Title: Homo sapiens PSME1 – Proteasome activator complex subunit 1 (entries 1 to 264 of 1320)

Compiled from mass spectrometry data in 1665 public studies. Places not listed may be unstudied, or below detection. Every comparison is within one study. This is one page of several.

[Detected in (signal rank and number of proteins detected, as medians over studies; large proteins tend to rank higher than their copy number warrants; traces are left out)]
- induced regulatory T cells: no. 40 of 3500 (1 study)
- jejunal mucosa: no. 55 of 6400 (1 study)
- CaOV3 cells: no. 54 of 5000 (1 study)
- mobilized peripheral blood CD34+ cells: no. 73 of 8300 (1 study)
- jejunal enterocytes: no. 66 of 6200 (1 study)
- naive T cells: no. 62 of 5400 (1 study)
- HCC1937 cells: no. 54 of 4100 (1 study)
- memory T cells: no. 64 of 5500 (1 study)
- OVSAHO cells: no. 66 of 5000 (1 study)
- CD4+CCR6+ T cells: no. 69 of 5000 (1 study)
- leukemic stem/progenitor cells: no. 93 of 7800 (1 study)
- prostate cancer organoids: no. 91 of 7100 (1 study)
- SD-1 cells: no. 84 of 5700 (1 study)
- MCF7 and T47D cells: no. 100 of 7400 (1 study)
- peripheral blood mononuclear cells: no. 96 of 5900 (5 studies, 54 to 290)
- NALM-6 cells: no. 110 of 8100 (1 study)
- OSU-CLL cells: no. 37 of 840 (1 study)
- mature monocyte-derived dendritic cells (Homo sapiens with human herpesvirus 2): no. 79 of 3800 (1 study)
- KURAMOCHI cells: no. 92 of 5100 (1 study)
- activated CD4+ T cells: no. 77 of 3400 (1 study)
- PNT1A cells: no. 96 of 5300 (1 study)
- cholangiocytes: no. 120 of 7500 (1 study)
- RS4;11 cells: no. 110 of 5800 (1 study)
- umbilical cord blood: no. 65 of 2200 (1 study)
- monocyte-derived mature dendritic cells (Homo sapiens with Human alphaherpesvirus 2): no. 87 of 3900 (1 study)
- MDA-MB-415 cells: no. 89 of 4000 (1 study)
- SW1990 cells: no. 120 of 7000 (1 study)
- mature monocyte-derived dendritic cells (Homo sapiens with human herpesvirus 1): no. 88 of 3800 (1 study)
- lymphoma cell lines: no. 140 of 9100 (1 study)
- monocyte-derived mature dendritic cells (Homo sapiens with Human alphaherpesvirus 1): no. 92 of 3900 (1 study)
- CD34+ hematopoietic stem/progenitor cells: no. 120 of 7000 (1 study)
- thymus: no. 83 of 3100 (1 study)
- SET-2 cells: no. 120 of 5900 (1 study)
- ME-1 cells: no. 120 of 5800 (1 study)
- OPM-2 cells: no. 140 of 8100 (1 study)
- mature monocyte-derived dendritic cells: no. 99 of 3800 (1 study)
- MDA-MB-436 cells: no. 68 of 1600 (1 study)
- NCI-H292 cells: no. 77 of 2000 (1 study)
- SeAx cells: no. 100 of 3500 (1 study)
- pericytes (Homo sapiens with Severe acute respiratory syndrome coronavirus 2): no. 140 of 6500 (1 study)
- pericytes (Homo sapiens with Human immunodeficiency virus 1 with Severe acute respiratory syndrome coronavirus 2): no. 150 of 6500 (1 study)
- JeKo-1 cells: no. 140 of 5500 (1 study)
- LP-1 cells: no. 170 of 8100 (1 study)
- ALL-SIL cells: no. 110 of 3300 (1 study)
- CD3+ T cells: no. 100 of 3100 (1 study)
- NIH:OVCAR-3 cells: no. 130 of 4900 (1 study)
- vertebra bone marrow: no. 140 of 5400 (1 study)
- bone marrow plasma cells: no. 130 of 4900 (2 studies, 130 to 140)
- naive B cells: no. 110 of 3300 (2 studies, 95 to 120)
- monocyte-derived mature dendritic cells: no. 120 of 3900 (1 study)
- conventional CD4+ T cells: no. 110 of 3000 (1 study)
- KG-1a cells: no. 150 of 6000 (1 study)
- exocrine pancreas: no. 150 of 5800 (2 studies, 100 to 200)
- colon goblet cells: no. 160 of 6800 (1 study)
- cultured cancer cells: no. 180 of 8300 (1 study)
- MFM223 and MDA-MB-231 cells: no. 170 of 6900 (1 study)
- HCT-15 cells: no. 160 of 5900 (2 studies, 88 to 220)
- KM12SM cells: no. 170 of 6700 (1 study)
- chronic lymphocytic leukemia cells: no. 130 of 3800 (3 studies, 29 to 180)
- LS1034 cells: no. 190 of 7900 (1 study)
- regulatory T cells: no. 120 of 3100 (1 study)
- HMy2.C1R cells: no. 190 of 7700 (1 study)
- THP-1 cells (Homo sapiens with Mycobacterium marinum): no. 120 of 3100 (1 study)
- jejunal enteroids: no. 180 of 6700 (1 study)
- CD8+ T cells: no. 110 of 2400 (4 studies, 70 to 140)
- liver metastasis: no. 190 of 7000 (1 study)
- HPAF-II cells: no. 120 of 2700 (3 studies, 61 to 160)
- PSN1 cells: no. 210 of 8900 (1 study)
- ileum: no. 140 of 3500 (1 study)
- B cells: no. 120 of 2900 (3 studies, 70 to 310)
- MM.1S cells: no. 170 of 5600 (8 studies, middle half 110 to 380)
- T cells: no. 140 of 3700 (7 studies, 70 to 380)
- HepAD38 cells: no. 150 of 4400 (1 study)
- skin-derived mast cells: no. 150 of 4100 (1 study)
- EOL-1 cells: no. 180 of 5900 (1 study)
- Ewing sarcoma cells: no. 200 of 7300 (1 study)
- hCMEC/D3 cells: no. 180 of 5500 (2 studies, 100 to 250)
- Panc 10.05 cells: no. 180 of 5500 (1 study)
- SEM cells: no. 220 of 8100 (1 study)
- KM12C cells: no. 200 of 6800 (1 study)
- gastric tumor tissue immune cells: no. 100 of 1600 (1 study)
- patient-derived tumoroids: no. 200 of 6600 (1 study)
- ML-2 cells: no. 190 of 5800 (1 study)
- circulating osteoprogenitor cells: no. 130 of 2900 (1 study)
- nasal epithelium ALI culture (Homo sapiens with Severe acute respiratory syndrome coronavirus 2): no. 160 of 4300 (1 study)
- CCRF-CEM cells: no. 150 of 3600 (1 study)
- ocular surface: no. 100 of 1600 (1 study)
- pelvis bone marrow: no. 190 of 5500 (1 study)
- CD4+ T cells: no. 130 of 2700 (5 studies, 35 to 1200)
- nasal epithelium ALI culture: no. 170 of 4300 (1 study)
- skull bone marrow: no. 170 of 4300 (1 study)
- BT40 cells: no. 170 of 4600 (1 study)
- peripheral blood leukocytes: no. 160 of 4100 (1 study)
- HMEC-1 cells: no. 150 of 3300 (1 study)
- CD8+ T cell clones: no. 140 of 2800 (1 study)
- KG-1 cells: no. 200 of 6000 (1 study)
- IGROV1 cells: no. 190 of 5200 (1 study)
- low-grade serous ovarian carcinoma cell lines: no. 200 of 5500 (1 study)
- MM6 cells: no. 210 of 5900 (1 study)
- ovarian tumor: no. 230 of 7300 (3 studies, 85 to 250)
- OKF6/TERT1 cells: no. 180 of 4100 (1 study)
- OCI-AML5 cells: no. 210 of 5900 (1 study)
- pancreatic ductal adenocarcinoma xenograft (Homo sapiens with Mus musculus): no. 150 of 2800 (1 study)
- Mono-Mac-6 cells: no. 220 of 6000 (1 study)
- colorectal tumor: no. 180 of 4000 (5 studies, 130 to 260)
- tumor interstitial fluid: no. 100 of 1400 (2 studies, 66 to 140)
- pancreatic cancer cell lines: no. 170 of 3500 (1 study)
- peripheral blood leukemia cells: no. 220 of 5600 (3 studies, 180 to 370)
- transplanted colon organoids: no. 200 of 4700 (1 study)
- LS180 cells: no. 300 of 11000 (1 study)
- Burkitt lymphoma tumor: no. 200 of 4900 (1 study)
- colon mucosa: no. 180 of 3700 (4 studies, 140 to 240)
- buccal epithelial cells: no. 62 of 440 (1 study)
- rectal cancer: no. 190 of 4000 (1 study)
- bone marrow reticulocytes: no. 120 of 1700 (1 study)
- stem cell-derived islets: no. 200 of 4700 (1 study)
- SK-N-SH cells (Homo sapiens with Severe acute respiratory syndrome coronavirus 2): no. 200 of 4600 (1 study)
- TEX cells: no. 240 of 6800 (1 study)
- ovarian clear cell carcinoma cells: no. 230 of 6100 (1 study)
- BT-474 cells: no. 230 of 5800 (4 studies, 180 to 290)
- Kasumi-1 cells: no. 200 of 4500 (3 studies, 100 to 280)
- PL-21 cells: no. 230 of 5700 (1 study)
- skin tumor: no. 180 of 3500 (2 studies, 120 to 250)
- dental pulp stem cells: no. 200 of 4400 (1 study)
- A2780 cells: no. 240 of 6100 (4 studies, 92 to 980)
- cultured breast cell line: no. 260 of 6900 (1 study)
- GAMG cells: no. 260 of 7000 (2 studies, 180 to 340)
- dermis: no. 160 of 2500 (2 studies, 56 to 260)
- HepG2 cells: no. 240 of 6000 (20 studies, middle half 120 to 500)
- H441 cells: no. 270 of 7600 (3 studies, 150 to 570)
- CD8+ CAR-T cells: no. 250 of 6400 (1 study)
- gingival crevicular fluid (Homo sapiens with microbial community): no. 160 of 2500 (1 study)
- MOLM-13 cells: no. 220 of 4800 (4 studies, 95 to 400)
- bone marrow leukemic blasts: no. 150 of 2200 (1 study)
- HPB-ALL cells: no. 180 of 3200 (1 study)
- head and neck squamous cell carcinoma tumor: no. 310 of 9200 (1 study)
- BT-20 cells: no. 250 of 6000 (2 studies, 100 to 400)
- PEER cells: no. 190 of 3400 (1 study)
- OCI-AML3 cells: no. 210 of 4300 (3 studies, 130 to 350)
- NB4 cells: no. 230 of 4900 (2 studies, 110 to 350)
- gastric tumor tissue: no. 130 of 1500 (1 study)
- pelvis: no. 240 of 5400 (1 study)
- KARPAS-45 cells: no. 190 of 3400 (1 study)
- reticulocytes: no. 110 of 1200 (1 study)
- CHLA-266 cells: no. 170 of 2700 (1 study)
- patient-derived glioblastoma cells: no. 210 of 4100 (1 study)
- OCI-Ly1 cells: no. 290 of 7900 (1 study)
- cardiac endothelial cells: no. 300 of 8400 (1 study)
- synovial membrane: no. 280 of 7000 (1 study)
- HCC827 cells: no. 220 of 4500 (2 studies, 200 to 250)
- BJ fibroblasts: no. 170 of 2500 (1 study)
- MKL-1 cells (Homo sapiens with Merkel cell polyomavirus): no. 210 of 3900 (1 study)
- A431 cells: no. 260 of 6200 (4 studies, 190 to 760)
- HSB-2 cells: no. 190 of 3300 (1 study)
- KBM-7 cells: no. 300 of 7500 (1 study)
- A549 cells (Homo sapiens with Influenza A virus): no. 290 of 7100 (4 studies, 220 to 1100)
- macrophages: no. 210 of 3600 (2 studies, 190 to 230)
- SNU-C5 cells (Homo sapiens with Escherichia coli): no. 330 of 9100 (1 study)
- SUIT-2.028 cells: no. 140 of 1700 (1 study)
- liver endothelial cells: no. 320 of 8400 (1 study)
- tonsil: no. 210 of 3600 (2 studies, 160 to 250)
- MV4-11 cells: no. 270 of 6300 (6 studies, 200 to 460)
- P12-ICHIKAWA cells: no. 200 of 3300 (1 study)
- honeycomb cyst airway: no. 200 of 3500 (1 study)
- pericytes: no. 280 of 6500 (1 study)
- primary hepatocytes: no. 240 of 4900 (3 studies, 220 to 510)
- AMO-1 cells: no. 220 of 3900 (2 studies, 52 to 390)
- endothelial colony forming cells: no. 320 of 8300 (1 study)
- lung tumor: no. 240 of 4700 (5 studies, 92 to 560)
- THP-1 macrophages (Homo sapiens with Vaccinia virus): no. 300 of 7200 (1 study)
- Jurkat cells: no. 250 of 5000 (20 studies, middle half 140 to 280)
- MOLT-16 cells: no. 200 of 3400 (1 study)
- DKFZ-BT66 cells: no. 270 of 5700 (1 study)
- SNU-C5 cells: no. 320 of 8000 (1 study)
- epidermis of skin equivalent: no. 220 of 3700 (1 study)
- intestinal organoid monolayers (Homo sapiens with microbial community): no. 280 of 6300 (1 study)
- NCI-H660 cells: no. 350 of 9500 (1 study)
- liver: no. 250 of 4700 (21 studies, middle half 200 to 400)
- THP-1 macrophages: no. 230 of 4000 (10 studies, middle half 210 to 260)
- red blood cells: no. 80 of 490 (9 studies, middle half 48 to 140)
- DAOY cells: no. 280 of 5900 (2 studies, 130 to 430)
- HaCaT cells (Homo sapiens with Human alphaherpesvirus 1): no. 280 of 5800 (1 study)
- TT cells: no. 330 of 8100 (1 study)
- liver sinusoidal endothelial cells: no. 300 of 6800 (1 study)
- giant cell tumor of bone cells: no. 310 of 7000 (1 study)
- EA.hy926 cells: no. 330 of 7900 (2 studies, 240 to 410)
- OE19 cells: no. 210 of 3200 (1 study)
- HCA2 fibroblasts: no. 160 of 2000 (1 study)
- kidney endothelial cells: no. 340 of 8500 (1 study)
- GSC456 glioblastoma stem cells: no. 310 of 7000 (1 study)
- ABC-1 cells: no. 210 of 3300 (1 study)
- HPAC cells: no. 180 of 2400 (3 studies, 160 to 240)
- enteroids: no. 300 of 6300 (1 study)
- brain endothelial cells: no. 340 of 8500 (1 study)
- AGS cells: no. 270 of 5300 (3 studies, 250 to 290)
- astrocytes (Homo sapiens with Severe acute respiratory syndrome coronavirus 2): no. 280 of 5600 (1 study)
- cancer cell lines: no. 320 of 6900 (2 studies, 260 to 380)
- CFPAC-1 cells: no. 180 of 2200 (2 studies, 130 to 230)
- 22Rv1 cells: no. 270 of 5100 (8 studies, middle half 240 to 630)
- THP-1 cells (Homo sapiens with Semliki Forest virus): no. 270 of 4900 (1 study)
- monocyte-derived macrophages: no. 220 of 3400 (11 studies, middle half 180 to 350)
- pancreatic ductal adenocarcinoma cells: no. 140 of 1400 (1 study)
- pancreatic tumor: no. 270 of 5100 (4 studies, 100 to 410)
- monocyte-derived dendritic cells: no. 180 of 2100 (1 study)
- MCF7 cells: no. 250 of 4100 (38 studies, middle half 170 to 340)
- iPSC-derived myoblasts: no. 290 of 5700 (1 study)
- tear fluid: no. 180 of 2100 (8 studies, middle half 130 to 220)
- kidney tubular epithelial cells: no. 370 of 9200 (1 study)
- CHME3 cells: no. 240 of 3800 (1 study)
- neutrophils: no. 220 of 3100 (4 studies, 180 to 350)
- blood outgrowth endothelial cells: no. 360 of 8300 (1 study)
- bone marrow: no. 240 of 3800 (2 studies, 230 to 260)
- stem cell-derived cardiomyocyte aggregates: no. 250 of 4000 (1 study)
- adipose tissue mast cells: no. 220 of 3000 (1 study)
- monocytes: no. 220 of 2900 (4 studies, 100 to 340)
- CD4+ CAR-T cells: no. 290 of 5100 (1 study)
- pancreatic cancer cells: no. 320 of 6300 (3 studies, 260 to 480)
- aortic endothelial cells: no. 320 of 6100 (2 studies, 310 to 320)
- HEL92.1.7 cells: no. 310 of 5800 (1 study)
- PeTa cells: no. 240 of 3700 (1 study)
- lung endothelial cells: no. 380 of 8500 (1 study)
- HFFF-TERT fibroblasts: no. 340 of 6900 (2 studies, 160 to 510)
- HGEK-16 gingival keratinocytes (Homo sapiens with Aggregatibacter aphrophilus): no. 240 of 3300 (1 study)
- A549 cells (Homo sapiens with Influenza B virus): no. 300 of 5300 (1 study)
- Capan-2 cells: no. 200 of 2400 (3 studies, 78 to 280)
- H4 cells: no. 300 of 5100 (1 study)
- organotypic epidermis: no. 340 of 6700 (1 study)
- pancreatic islets: no. 280 of 4700 (3 studies, 170 to 680)
- cartilage chondrocytes: no. 230 of 3100 (1 study)
- HFFF-TERT fibroblasts (Homo sapiens with Vaccinia virus): no. 350 of 6900 (2 studies, 170 to 530)
- spleen: no. 240 of 3200 (1 study)
- colon: no. 280 of 4300 (9 studies, middle half 180 to 310)
- HFF-1 cells (Homo sapiens with Human betaherpesvirus 5): no. 300 of 5100 (1 study)
- HMC3 cells: no. 380 of 8100 (2 studies, 97 to 660)
- RPE1 cells: no. 230 of 3000 (5 studies, 200 to 730)
- LOUCY cells: no. 260 of 3600 (1 study)
- SUM159PT cells: no. 320 of 5600 (6 studies, 190 to 540)
- MEG-01 cells: no. 360 of 7300 (2 studies, 65 to 660)
- SiHa cells (Homo sapiens with Human papillomavirus type 16): no. 270 of 3900 (1 study)
- HEL cells: no. 320 of 5500 (1 study)
- AsPC-1 cells: no. 270 of 4000 (3 studies, 230 to 360)
- ileal surface epithelium: no. 140 of 1100 (1 study)
- lymphoblastoid cells: no. 260 of 3600 (2 studies, 190 to 320)
- RPMI-8226 cells: no. 300 of 4900 (3 studies, 240 to 590)
- PC-3 cells: no. 330 of 5800 (10 studies, middle half 230 to 430)
- 1321N1 cells: no. 450 of 11000 (1 study)
- monocytes (Homo sapiens with Zika virus): no. 230 of 2800 (1 study)
- OCI-AML2 cells: no. 310 of 5200 (2 studies, 280 to 340)
- WaGa cells (Homo sapiens with Merkel cell polyomavirus): no. 280 of 4200 (1 study)
- SKOV3-IP1 cells: no. 340 of 6300 (1 study)
- vertebra: no. 330 of 5700 (1 study)
- intestinal epithelial cell monolayers: no. 320 of 5500 (1 study)
- stratum corneum: no. 260 of 3500 (1 study)
- T-ALL cells: no. 300 of 4800 (2 studies, 140 to 460)
- microglia: no. 370 of 7200 (1 study)
- MDA-MB-468 cells: no. 320 of 5600 (5 studies, 230 to 550)
- colon cancer cells: no. 340 of 6100 (1 study)
- oral squamous cell carcinoma: no. 290 of 4600 (1 study)
- endometrium: no. 270 of 4000 (1 study)
- A549-hACE2 cells: no. 360 of 6700 (1 study)
- trophectoderm stem cells: no. 240 of 3000 (1 study)
- thyroid gland: no. 280 of 4000 (3 studies, 260 to 600)
- iPSC-derived astrocytes (Homo sapiens with JC polyomavirus): no. 380 of 7600 (1 study)
- metastatic pancreatic ductal adenocarcinoma tumor: no. 370 of 7000 (1 study)